**CYB5A, Cytochrome b5 type A, Chlorocebus sabaeus [A0A0D9S052]**

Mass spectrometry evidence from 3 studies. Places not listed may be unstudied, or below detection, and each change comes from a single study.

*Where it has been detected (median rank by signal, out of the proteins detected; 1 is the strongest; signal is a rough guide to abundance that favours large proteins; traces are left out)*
COS-7 cells  rank 2200 of 7900 (1 study)
Vero E6 cells (Chlorocebus sabaeus with Severe acute respiratory syndrome coronavirus 2)  rank 2100 of 5300 (2 studies, 720 to 3400)
Vero E6 cells  rank 3400 of 6100 (1 study)